Bos taurus CUL4B, Cullin-4B [E1BFD5]

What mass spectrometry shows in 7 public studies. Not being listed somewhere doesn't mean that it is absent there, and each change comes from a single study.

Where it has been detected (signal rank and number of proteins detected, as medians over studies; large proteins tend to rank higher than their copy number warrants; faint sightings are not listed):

  anterior pituitary	#260 of 3800 (1 study)
  arcuate nucleus	#750 of 4300 (1 study)
  testis	#940 of 4400 (1 study)
  kidney	#1300 of 5200 (1 study)
  submandibular gland	#1700 of 3100 (1 study)
  granulosa cells	#2600 of 4100 (1 study)
  myoblasts	#3000 of 4800 (1 study)